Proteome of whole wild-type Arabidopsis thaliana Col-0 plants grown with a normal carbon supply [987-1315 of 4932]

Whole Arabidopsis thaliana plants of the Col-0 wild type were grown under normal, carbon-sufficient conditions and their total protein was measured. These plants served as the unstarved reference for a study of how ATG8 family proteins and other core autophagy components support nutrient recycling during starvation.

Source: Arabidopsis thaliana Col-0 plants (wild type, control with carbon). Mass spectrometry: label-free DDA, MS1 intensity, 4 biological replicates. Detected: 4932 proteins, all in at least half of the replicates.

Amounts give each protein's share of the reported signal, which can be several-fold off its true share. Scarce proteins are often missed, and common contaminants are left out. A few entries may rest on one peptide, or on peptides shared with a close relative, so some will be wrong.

rank	symbol	protein id	name	amount (ppm)
987	AT1G15820.1	AT1G15820.1	light harvesting complex photosystem II subunit 6	150
988	RPL17	Q9M385	Large ribosomal subunit protein bL17c	150
989	SQD1	O48917	UDP-sulfoquinovose synthase, chloroplastic	150
990	At1g01080	AT1G01080	RNA-binding (RRM/RBD/RNP motifs) family protein	150
991	NTF2A	Q9FZK4	Nuclear transport factor 2A	150
992	RPS10	Q9LK61	Small ribosomal subunit protein uS10c	150
993	SEC24A	Q9SFU0	Protein transport protein SEC24 A	150
994	CSP2	Q41188	Cold shock protein 2	150
995	GATB	Q9FV81	Glutamyl-tRNA(Gln) amidotransferase subunit B, chloroplastic/mitochondrial	150
996	TIF3H1	Q9C5Z2	Eukaryotic translation initiation factor 3 subunit H	150
997	At3g07300	AT3G07300	Translation initiation factor eIF2B subunit beta	150
998	RD21A	P43297	Cysteine proteinase RD21A	150
999	RPS9	Q9XJ27	Small ribosomal subunit protein uS9c	150
1000	DOX1	Q9SGH6	Alpha-dioxygenase 1	150
1001	ALDH6B2	Q0WM29	Methylmalonate-semialdehyde dehydrogenase [acylating], mitochondrial	150
1002	At4g21580	AT4G21580	Enoyl reductase (ER) domain-containing protein	150
1003	RABA1B	Q39222	Ras-related protein RABA1b	150
1004	PDC2	Q9FFT4	Pyruvate decarboxylase 2	150
1005	GDH1	Q43314	Glutamate dehydrogenase 1	150
1006	RAF1.2	Q9SR19	Rubisco accumulation factor 1.2, chloroplastic	150
1007	ARP2	P22738	Large ribosomal subunit protein uL3y	150
1008	UGT74C1	Q9SKC1	UDP-glycosyltransferase 74C1	150
1009	At5g16450	Q9FFE0	Putative 4-hydroxy-4-methyl-2-oxoglutarate aldolase 2	150
1010	TRX5	Q39241	Thioredoxin H5	150
1011	G6PD5	Q9LK23	Glucose-6-phosphate 1-dehydrogenase 5, cytoplasmic	150
1012	ALEU	Q8H166	Thiol protease aleurain	150
1013	VLN3	O81645	Villin-3	150
1014	RH38	Q93ZG7	DEAD-box ATP-dependent RNA helicase 38	150
1015	MCCA	Q42523	Methylcrotonoyl-CoA carboxylase subunit alpha, mitochondrial	150
1016	GSTU17	Q9FUS8	Glutathione S-transferase U17	150
1017	RAF1.1	Q9LKR8	Rubisco accumulation factor 1.1, chloroplastic	150
1018	ABCI6	Q9CAF5	ABC transporter I family member 6, chloroplastic	150
1019	ISS1	Q9C969	Aromatic aminotransferase ISS1	150
1020	At1g73230	Q9CAT7	Nascent polypeptide-associated complex subunit beta	150
1021	CCT6B	Q8L7N0	T-complex protein 1 subunit zeta 2	140
1022	NQR	Q9LK88	NADPH:quinone oxidoreductase	140
1023	UBC9	P35132	SUMO-conjugating enzyme UBC9	140
1024	GLY3	Q9C8L4	Persulfide dioxygenase ETHE1 homolog, mitochondrial	140
1025	At4g39970	Q680K2	Haloacid dehalogenase-like hydrolase domain-containing protein At4g39970	140
1026	JAL34	O04310	Jacalin-related lectin 34	140
1027	RD21B	Q9FMH8	Probable cysteine protease RD21B	140
1028	At3g59020	F4J738	Importin beta-like SAD2 homolog	140
1029	At2g05830	Q9ZUG4	Methylthioribose-1-phosphate isomerase	140
1030	GER2	Q9LMU0	Putative GDP-L-fucose synthase 2	140
1031	CHLD	Q9SJE1	Magnesium-chelatase subunit ChlD, chloroplastic	140
1032	SUMO1	P55852	Small ubiquitin-related modifier 1	140
1033	At1g59960	AT1G59960	NADP-dependent oxidoreductase domain-containing protein	140
1034	FLA7	Q9SJ81	Fasciclin-like arabinogalactan protein 7	140
1035	ATPC1	Q01908	ATP synthase gamma chain 1, chloroplastic	140
1036	PLAT2	Q9SIE7	PLAT domain-containing protein 2	140
1037	MLP28	Q9SSK9	MLP-like protein 28	140
1038	PFP-ALPHA2	Q9C9K3	Pyrophosphate--fructose 6-phosphate 1-phosphotransferase subunit alpha 2	140
1039	At3g53560	AT3G53560	Uncharacterized protein	140
1040	SDH2-2	Q8LB02	Succinate dehydrogenase [ubiquinone] iron-sulfur subunit 2, mitochondrial	140
1041	TMN12	F4JRE0	Transmembrane 9 superfamily member 12	140
1042	SKP1A	Q39255	SKP1-like protein 1A	140
1043	FFC	P37107	Signal recognition particle subunit SRP54, chloroplastic	140
1044	ARA1	O23461	L-arabinokinase	140
1045	RPS28C	P34789	Small ribosomal subunit protein eS28x	140
1046	At5g66530	AT5G66530	glucose-6-phosphate 1-epimerase	140
1047	ACR12	Q9LZ23	ACT domain-containing protein ACR12	140
1048	At3g62310	Q9LZQ9	Probable pre-mRNA-splicing factor ATP-dependent RNA helicase DEAH2	140
1049	PAPP5	Q84XU2	Serine/threonine-protein phosphatase 5	140
1050	NLP3	Q8RUF8	Omega-amidase, chloroplastic	140
1051	VHA-a3	Q8W4S4	V-type proton ATPase subunit a3	140
1052	CYFBP	Q9MA79	Fructose-1,6-bisphosphatase, cytosolic	140
1053	At3g57050	P53780	Cystathionine beta-lyase, chloroplastic	140
1054	GDPDL4	Q9FJ62	Glycerophosphodiester phosphodiesterase GDPDL4	140
1055	PAP3	O82291	Probable plastid-lipid-associated protein 3, chloroplastic	140
1056	At5g20160	AT5G20160	H/ACA ribonucleoprotein complex subunit 2	140
1057	LA1	Q93ZV7	La protein 1	140
1058	ATJ3	Q94AW8	Chaperone protein dnaJ 3	140
1059	GLN1-1	Q56WN1	Glutamine synthetase cytosolic isozyme 1-1	140
1060	At5g26710	O82462	Glutamate--tRNA ligase, cytoplasmic	140
1061	At2g20760	Q9SKU1	Clathrin light chain 1	140
1062	APS2	Q43870	ATP sulfurylase 2	140
1063	PATL3	Q56Z59	Patellin-3	140
1064	AARE	Q84LM4	Acylamino-acid-releasing enzyme	130
1065	DJ1B	Q9MAH3	Protein DJ-1 homolog B	130
1066	CLPR1	Q9XJ35	ATP-dependent Clp protease proteolytic subunit-related protein 1, chloroplastic	130
1067	AVP1	P31414	Pyrophosphate-energized vacuolar membrane proton pump 1	130
1068	GRXS17	Q9ZPH2	Monothiol glutaredoxin-S17	130
1069	HPR2	Q9CA90	Glyoxylate/hydroxypyruvate reductase A HPR2	130
1070	RBP45C	Q93W34	Polyadenylate-binding protein RBP45C	130
1071	At5g66090	AT5G66090	Cell wall integrity/stress response component	130
1072	ASE2	Q9STG9	Amidophosphoribosyltransferase 2, chloroplastic	130
1073	GSDA	Q94BU8	Guanosine deaminase	130
1074	LFNR2	Q8W493	Ferredoxin--NADP reductase, leaf isozyme 2, chloroplastic	130
1075	AXS2	Q9SGE0	UDP-D-apiose/UDP-D-xylose synthase 2	130
1076	AT5G17070.1	AT5G17070.1		130
1077	AOC4	Q93ZC5	Allene oxide cyclase 4, chloroplastic	130
1078	P5CSB	P54888	Delta-1-pyrroline-5-carboxylate synthase B	130
1079	LKHA4	Q9FY49	Leucine aminopeptidase	130
1080	PNSL5	Q9ASS6	Photosynthetic NDH subunit of lumenal location 5, chloroplastic	130
1081	PPC3	Q84VW9	Phosphoenolpyruvate carboxylase 3	130
1082	At5g14910	AT5G14910	AT5g14910/F2G14_30	130
1083	PUR5	Q05728	Phosphoribosylformylglycinamidine cyclo-ligase, chloroplastic	130
1084	psbA	P83755	Photosystem II protein D1	130
1085	OVA6	Q9FYR6	Proline--tRNA ligase, chloroplastic/mitochondrial	130
1086	At4g36195	AT4G36195	Prolyl carboxypeptidase like protein	130
1087	RPL7D	Q9LHP1	Large ribosomal subunit protein uL30w	130
1088	LTP2	Q9S7I3	Non-specific lipid-transfer protein 2	130
1089	CYCLASE1	Q93V74	Cyclase-like protein 1	130
1090	BIP1	Q9LKR3	Heat shock 70 kDa protein BIP1	130
1091	UGD4	Q9FM01	UDP-glucose 6-dehydrogenase 4	130
1092	GRXS15	Q8LBK6	Monothiol glutaredoxin-S15, mitochondrial	130
1093	RPL37A	Q8LFH7	Large ribosomal subunit protein eL37z	130
1094	FTSZ1	Q42545	Cell division protein FtsZ homolog 1, chloroplastic	130
1095	NAGK	Q9SCL7	Acetylglutamate kinase, chloroplastic	130
1096	At3g17940	AT3G17940	Aldose 1-epimerase	130
1097	GPX1	P52032	Phospholipid hydroperoxide glutathione peroxidase 1, chloroplastic	130
1098	VAMP714	Q9FMR5	Vesicle-associated membrane protein 714	130
1099	IBI1	Q9M084	Aspartate--tRNA ligase 2, cytoplasmic	130
1100	CHLH	Q9FNB0	Magnesium-chelatase subunit ChlH, chloroplastic	130
1101	At2g18110	Q9SI20	Elongation factor 1-delta 2	130
1102	At4g37300	AT4G37300	maternal effect embryo arrest 59	130
1103	MORC3	F4JPP0	Protein MICRORCHIDIA 3	130
1104	PER69	Q96511	Peroxidase 69	130
1105	KAS2	Q9C9P4	3-oxoacyl-[acyl-carrier-protein] synthase II, chloroplastic	130
1106	EIF2B	Q41969	Eukaryotic translation initiation factor 2 subunit beta	120
1107	UBA2	P92974	Ubiquitin-activating enzyme E1 2	120
1108	GDPDL3	Q9SZ11	Glycerophosphodiester phosphodiesterase GDPDL3	120
1109	AT1G03220.1	AT1G03220.1	secreted aspartic protease 2	120
1110	At5g22580	Q9FK81	Stress-response A/B barrel domain-containing protein At5g22580	120
1111	AT5G17170.1	AT5G17170.1	enhancer of sos3-1	120
1112	OVA3	Q9FEA2	Glutamate--tRNA ligase, chloroplastic/mitochondrial	120
1113	At3g18860	AT3G18860	Transducin family protein / WD-40 repeat family protein	120
1114	CLPT1	Q93WL3	ATP-dependent Clp protease ATP-binding subunit CLPT1, chloroplastic	120
1115	IMDH3	Q9SA14	3-isopropylmalate dehydrogenase 3, chloroplastic	120
1116	AT2G26740.1	AT2G26740.1	soluble epoxide hydrolase	120
1117	DSP4	Q9FEB5	Phosphoglucan phosphatase DSP4, chloroplastic	120
1118	DHS1	P29976	Phospho-2-dehydro-3-deoxyheptonate aldolase 1, chloroplastic	120
1119	IMDH2	P93832	3-isopropylmalate dehydrogenase 2, chloroplastic	120
1120	PDIL1-3	Q8VX13	Protein disulfide isomerase-like 1-3	120
1121	FPS1	Q09152	Farnesyl pyrophosphate synthase 1, mitochondrial	120
1122	RPL18AC	Q9LUD4	Large ribosomal subunit protein eL20x	120
1123	PIP1-2	Q06611	Aquaporin PIP1-2	120
1124	DDB1A	Q9M0V3	DNA damage-binding protein 1a	120
1125	PPR336	Q8LE47	Small ribosomal subunit protein mS86 (rPPR1)	120
1126	NTRC	O22229	NADPH-dependent thioredoxin reductase 3	120
1127	BXL4	Q9FLG1	Beta-D-xylosidase 4	120
1128	PPA2	P21216	Soluble inorganic pyrophosphatase 2	120
1129	YCF54	Q9LVM3	Protein YCF54, chloroplastic	120
1130	DRP2A	Q9SE83	Dynamin-2A	120
1131	GNAT8	Q9ZV06	GCN5-related N-acetyltransferase 8	120
1132	QCR7-1	Q9SUU5	Cytochrome b-c1 complex subunit 7-1, mitochondrial	120
1133	BGLU16	Q9M1D0	Beta-glucosidase 16	120
1134	AT1G45201.3	AT1G45201.3	ARABIDOPSIS THALIANA TRIACYLGLYCEROL LIPASE-LIKE 1, triacylglycerol lipase-like 1	120
1135	At3g26720	P94078	Alpha-mannosidase At3g26720	120
1136	PFK4	Q9FKG3	ATP-dependent 6-phosphofructokinase 4, chloroplastic	120
1137	KING1	Q8LBB2	SNF1-related protein kinase regulatory subunit gamma-1	120
1138	At5g47030	Q96252	ATP synthase subunit delta', mitochondrial	120
1139	HOP1	Q9LNB6	Hsp70-Hsp90 organizing protein 1	120
1140	PFK7	Q9C5J7	ATP-dependent 6-phosphofructokinase 7	120
1141	CYP38	Q9SSA5	Peptidyl-prolyl cis-trans isomerase CYP38, chloroplastic	120
1142	PHB2	Q9ZNT7	Prohibitin-2, mitochondrial	120
1143	VHA-D	Q9XGM1	V-type proton ATPase subunit D	120
1144	CLPP3	Q9SXJ6	ATP-dependent Clp protease proteolytic subunit 3, chloroplastic	120
1145	UBP14	Q8L6Y1	Ubiquitin carboxyl-terminal hydrolase 14	120
1146	TPS7	Q9LMI0	Probable alpha,alpha-trehalose-phosphate synthase [UDP-forming] 7	120
1147	At1g78850	Q9ZVA4	EP1-like glycoprotein 3	120
1148	At3g02200	AT3G02200	Eukaryotic translation initiation factor 3 subunit M	120
1149	DHDPS2	Q9FVC8	4-hydroxy-tetrahydrodipicolinate synthase 2, chloroplastic	120
1150	ACLB-1	Q9C522	ATP-citrate synthase beta chain protein 1	120
1151	DRP1A	P42697	Phragmoplastin DRP1A	120
1152	MVD1	O23722	Diphosphomevalonate decarboxylase MVD1, peroxisomal	120
1153	BIG	Q9SRU2	Auxin transport protein BIG	120
1154	AT1G29910.1	AT1G29910.1	LIGHT HARVESTING CHLOROPHYLL A/B BINDING PROTEIN 1.2, chlorophyll A/B binding protein 3	120
1155	FKBP12	Q8LGG0	Peptidyl-prolyl cis-trans isomerase FKBP12	120
1156	AT5G53670.1	AT5G53670.1		120
1157	CYTC-1	O23138	Cytochrome c-1	120
1158	At1g62020	Q94A40	Coatomer subunit alpha-1	120
1159	PAT1	Q02166	Anthranilate phosphoribosyltransferase, chloroplastic	120
1160	TPT	Q9ZSR7	Triose phosphate/phosphate translocator TPT, chloroplastic	120
1161	EDD1	Q8L785	Glycine--tRNA ligase, chloroplastic/mitochondrial 2	120
1162	FMT	F4J5S1	Clustered mitochondria protein	120
1163	ILA	F4I893	Protein ILITYHIA	120
1164	CLPC2	Q9SXJ7	Chaperone protein ClpC2, chloroplastic	120
1165	CYC1-1	Q9LK29	Cytochrome c1 1, heme protein, mitochondrial	120
1166	ECR1	O65041	NEDD8-activating enzyme E1 catalytic subunit	120
1167	OVA9	Q8W4F3	Glutamine--tRNA ligase, cytoplasmic	110
1168	PURA1	Q9SKZ1	Transcription factor Pur-alpha 1	110
1169	LTP1	Q42589	Non-specific lipid-transfer protein 1	110
1170	RPL8C	Q42064	Large ribosomal subunit protein uL2x	110
1171	SYNO	O48593	Asparagine--tRNA ligase, chloroplastic/mitochondrial	110
1172	CATHB3	Q94K85	Cathepsin B-like protease 3	110
1173	ATS1	Q43307	Glycerol-3-phosphate acyltransferase, chloroplastic	110
1174	At5g66420	AT5G66420	AT5g66420/K1F13_7	110
1175	At5g13980	Q8LPJ3	Probable alpha-mannosidase At5g13980	110
1176	HSBP	Q8GW48	Heat shock factor-binding protein	110
1177	RPL18B	P42791	Large ribosomal subunit protein eL18y	110
1178	NIT3	P46010	Nitrilase 3	110
1179	SVR3	F4K410	Putative elongation factor TypA-like SVR3, chloroplastic	110
1180	CBBY	Q94K71	CBBY-like protein	110
1181	At1g01800	AT1G01800	NAD(P)-binding Rossmann-fold superfamily protein	110
1182	UGT88A1	Q9LK73	UDP-glycosyltransferase 88A1	110
1183	UCH2	O04482	Ubiquitin carboxyl-terminal hydrolase 2	110
1184	PSAT2	Q9SHP0	Phosphoserine aminotransferase 2, chloroplastic	110
1185	At2g39080	AT2G39080	EMBRYO DEFECTIVE 2799	110
1186	At3g54400	AT3G54400	Peptidase A1 domain-containing protein	110
1187	PSL5	Q9FN05	Probable glucan 1,3-alpha-glucosidase	110
1188	EIF4A3	Q94A52	Eukaryotic initiation factor 4A-III homolog	110
1189	RFNR2	Q9S9P8	Ferredoxin--NADP reductase, root isozyme 2, chloroplastic	110
1190	At1g62640	P49243	Beta-ketoacyl-[acyl-carrier-protein] synthase III, chloroplastic	110
1191	RBP45B	Q9SAB3	Polyadenylate-binding protein RBP45B	110
1192	RPP1B	O23095	Large ribosomal subunit protein P1z	110
1193	At4g18440	AT4G18440	Adenylosuccinate lyase	110
1194	ENODL15	Q9SZ51	Early nodulin-like protein 15	110
1195	RPL13D	Q9FF90	Large ribosomal subunit protein eL13x	110
1196	UGP1	P57751	UTP--glucose-1-phosphate uridylyltransferase 1	110
1197	OVA2	Q8RXK8	Isoleucine--tRNA ligase, chloroplastic/mitochondrial	110
1198	At5g53850	Q9FN41	Probable bifunctional methylthioribulose-1-phosphate dehydratase/enolase-phosphatase E1	110
1199	PSAN	P49107	Photosystem I reaction center subunit N, chloroplastic	110
1200	TIF3K1	Q9SZA3	Eukaryotic translation initiation factor 3 subunit K	110
1201	At1g76140	AT1G76140	Prolyl endopeptidase	110
1202	BCCP1	Q42533	Biotin carboxyl carrier protein of acetyl-CoA carboxylase 1, chloroplastic	110
1203	At5g57330	AT5G57330	glucose-6-phosphate 1-epimerase	110
1204	UGT89C1	Q9LNE6	Flavonol 7-O-rhamnosyltransferase	110
1205	At5g52840	Q9FLX7	Probable NADH dehydrogenase [ubiquinone] 1 alpha subcomplex subunit 5, mitochondrial	110
1206	At3g02760	F4IYF8	Histidine--tRNA ligase, cytoplasmic	110
1207	DIT1	Q9LXV3	Dicarboxylate transporter 1, chloroplastic	110
1208	CAND1	Q8L5Y6	Cullin-associated NEDD8-dissociated protein 1	100
1209	RBOHJ	Q9LZU9	Putative respiratory burst oxidase homolog protein J	100
1210	ENODL14	Q9SK27	Early nodulin-like protein 14	100
1211	WDR12	Q9LF27	Ribosome biogenesis protein WDR12 homolog	100
1212	NIA1	P11832	Nitrate reductase [NADH] 1	100
1213	ABCF1	Q9FJH6	ABC transporter F family member 1	100
1214	REC1	F4HS99	Protein REDUCED CHLOROPLAST COVERAGE 1	100
1215	psaC	P62090	Photosystem I iron-sulfur center	100
1216	PAA2	O81147	Proteasome subunit alpha type-6-B	100
1217	At1g11930	AT1G11930	Pyridoxal phosphate homeostasis protein	100
1218	PAL3	P45725	Phenylalanine ammonia-lyase 3	100
1219	At4g18810	AT4G18810	NAD(P)-binding Rossmann-fold superfamily protein	100
1220	At5g11770	Q42577	NADH dehydrogenase [ubiquinone] iron-sulfur protein 7, mitochondrial	100
1221	At5g17530	AT5G17530	phosphoglucomutase (alpha-D-glucose-1,6-bisphosphate-dependent)	100
1222	rpl36	P62117	Large ribosomal subunit protein bL36c	100
1223	At5g10730	AT5G10730	NAD(P)-binding domain-containing protein	100
1224	PUMP1	O81845	Mitochondrial uncoupling protein 1	100
1225	BETAC-AD	O81742	Beta-adaptin-like protein C	100
1226	clpP1	P56772	Chloroplastic ATP-dependent Clp protease proteolytic subunit 1	100
1227	NRP1	Q9CA59	NAP1-related protein 1	100
1228	NAA15	Q8VZM1	N-terminal acetyltransferase A complex auxiliary subunit NAA15	100
1229	ELF5A-1	Q9XI91	Eukaryotic translation initiation factor 5A-1	100
1230	HSK	Q8L7R2	Homoserine kinase	100
1231	At3g22850	AT3G22850	(thale cress) hypothetical protein	100
1232	MORF8	Q9LKA5	Multiple organellar RNA editing factor 8, chloroplastic/mitochondrial	100
1233	CID11	Q9LPI5	Polyadenylate-binding protein-interacting protein 11	100
1234	TUBA6	P29511	Tubulin alpha-6 chain	100
1235	STR16	Q39129	Thiosulfate sulfurtransferase 16, chloroplastic	100
1236	BIG3	Q9LPC5	Brefeldin A-inhibited guanine nucleotide-exchange protein 3	100
1237	RABB1C	P92963	Ras-related protein RABB1c	100
1238	HIR3	Q9SRH6	Hypersensitive-induced response protein 3	99
1239	EBM	Q75W54	Mannosylglycoprotein endo-beta-mannosidase	99
1240	HISN1A	Q9S762	ATP phosphoribosyltransferase 1, chloroplastic	99
1241	ERD10	P42759	Dehydrin ERD10	99
1242	GSTU26	Q9SHH8	Glutathione S-transferase U26	99
1243	PSAF	Q9SHE8	Photosystem I reaction center subunit III, chloroplastic	98
1244	At4g32260	AT4G32260	PIGMENT DEFECTIVE 334	98
1245	At5g36230	AT5G36230	ARM repeat superfamily protein	98
1246	AHA1	P20649	ATPase 1, plasma membrane-type	98
1247	PHOS34	Q8L4N1	Universal stress protein PHOS34	97
1248	MTN1	Q9T0I8	5'-methylthioadenosine nucleosidase	97
1249	SUFE1	Q84W65	SufE-like protein 1, chloroplastic/mitochondrial	97
1250	At3g62120	Q9M1R2	Proline--tRNA ligase, cytoplasmic	97
1251	PAT	Q9SIE1	Bifunctional aspartate aminotransferase and glutamate/aspartate-prephenate aminotransferase	97
1252	RNJ	Q84W56	Ribonuclease J	97
1253	atpE	P09468	ATP synthase epsilon chain, chloroplastic	97
1254	At3g19010	AT3G19010	Fe2OG dioxygenase domain-containing protein	97
1255	TOC159	O81283	Translocase of chloroplast 159, chloroplastic	97
1256	atpF	P56759	ATP synthase subunit b, chloroplastic	97
1257	AT5G59613.2	AT5G59613.2		96
1258	RBP45A	Q9FPJ8	Polyadenylate-binding protein RBP45A	96
1259	At5g42850	Q9FMN4	Thioredoxin-like protein Clot	96
1260	NAD7	P93306	NADH dehydrogenase [ubiquinone] iron-sulfur protein 2	96
1261	At3g01520	Q8LGG8	Universal stress protein A-like protein	95
1262	DRT100	Q00874	DNA damage-repair/toleration protein DRT100	95
1263	BETAB-AD	Q9SUS3	Beta-adaptin-like protein B	95
1264	At2g21530	AT2G21530	At2g21530	95
1265	EFTS	Q5XF75	Elongation factor Ts, mitochondrial	95
1266	SEC13A	Q9SRI1	Protein transport protein SEC13 homolog A	95
1267	NSF	Q9M0Y8	Vesicle-fusing ATPase	95
1268	UGT85A2	Q9ZWJ3	UDP-glycosyltransferase 85A2	95
1269	GWD3	Q6ZY51	Phosphoglucan, water dikinase, chloroplastic	94
1270	FBA5	O65581	Fructose-bisphosphate aldolase 5, cytosolic	94
1271	CAD7	Q02971	Cinnamyl alcohol dehydrogenase 7	94
1272	At3g12050	AT3G12050	Uncharacterized protein At3g12050	94
1273	At1g04170	AT1G04170	eukaryotic translation initiation factor 2 gamma subunit	94
1274	AHASS1	Q93YZ7	Acetolactate synthase small subunit 1, chloroplastic	94
1275	RPL35AB	Q9FZH0	Large ribosomal subunit protein eL33z	94
1276	RPS4B	P49204	Small ribosomal subunit protein eS4y	93
1277	TPS9	Q9LRA7	Probable alpha,alpha-trehalose-phosphate synthase [UDP-forming] 9	93
1278	ORP3C	Q93Y40	Oxysterol-binding protein-related protein 3C	93
1279	AT1G70770.1	AT1G70770.1		93
1280	TMN9	Q9C5N2	Transmembrane 9 superfamily member 9	93
1281	At5g19860	AT5G19860	Uncharacterized protein	92
1282	At5g47570	Q9FGK0	NADH dehydrogenase [ubiquinone] 1 beta subcomplex subunit 8, mitochondrial	92
1283	RPL9D	Q9SZX9	Large ribosomal subunit protein uL6x	92
1284	At2g27730	Q9ZUX4	Uncharacterized protein At2g27730, mitochondrial	92
1285	At3g02730	Q9XFH8	Thioredoxin F1, chloroplastic	92
1286	IMPA1	Q96321	Importin subunit alpha-1	92
1287	At4g09040	AT4G09040	Uncharacterized protein AT4g09040	92
1288	SBE2.2	Q9LZS3	1,4-alpha-glucan-branching enzyme 2-2, chloroplastic/amyloplastic	92
1289	LTP5	Q9XFS7	Non-specific lipid-transfer protein 5	92
1290	FER4	Q9S756	Ferritin-4, chloroplastic	92
1291	IGPS	P49572	Indole-3-glycerol phosphate synthase, chloroplastic	92
1292	TIC22	Q9SZB2	Protein TIC 22, chloroplastic	92
1293	NTF2	Q9FME2	Nuclear transport factor 2	92
1294	At2g38770	AT2G38770	MOS4-ASSOCIATED COMPLEX 7, EMBRYO DEFECTIVE 2765	91
1295	CYT1	O22287	Mannose-1-phosphate guanylyltransferase 1	91
1296	QPT	Q9ZU32	Nicotinate-nucleotide pyrophosphorylase [carboxylating], chloroplastic	91
1297	RPN9B	Q8GYA6	26S proteasome non-ATPase regulatory subunit 13 homolog B	91
1298	RPS15AD	Q9LX88	Small ribosomal subunit protein uS8x	91
1299	SEC23F	Q8VXX0	Protein transport protein SEC23 F	91
1300	FYPP3	Q9LHE7	Phytochrome-associated serine/threonine-protein phosphatase 3	90
1301	MES2	O80476	Methylesterase 2	90
1302	ITPK4	O80568	Inositol 1,3,4-trisphosphate 5/6-kinase 4	90
1303	At5g19370	Q93WI0	Rhodanese-like/PpiC domain-containing protein 12, chloroplastic	90
1304	At1g56580	AT1G56580	SMALLER WITH VARIABLE BRANCHES	90
1305	RPL27B	Q8LCL3	Large ribosomal subunit protein eL27y	89
1306	IGMT5	Q9SRD4	Indole glucosinolate O-methyltransferase 5	89
1307	HXK1	Q42525	Hexokinase-1	89
1308	PP2AA3	Q38951	Serine/threonine-protein phosphatase 2A 65 kDa regulatory subunit A gamma isoform	89
1309	MIK2	Q8VZG8	MDIS1-interacting receptor like kinase 2	89
1310	At1g21680	AT1G21680	DPP6 N-terminal domain-like protein	89
1311	At3g63540	P82658	Thylakoid lumenal 19 kDa protein, chloroplastic	89
1312	SHM2	Q94C74	Serine hydroxymethyltransferase 2, mitochondrial	88
1313	At4g39280	Q9T034	Phenylalanine--tRNA ligase alpha subunit, cytoplasmic	88
1314	ERF1-3	P35614	Eukaryotic peptide chain release factor subunit 1-3	88
1315	ASNAP2	Q9SPE6	Alpha-soluble NSF attachment protein 2	88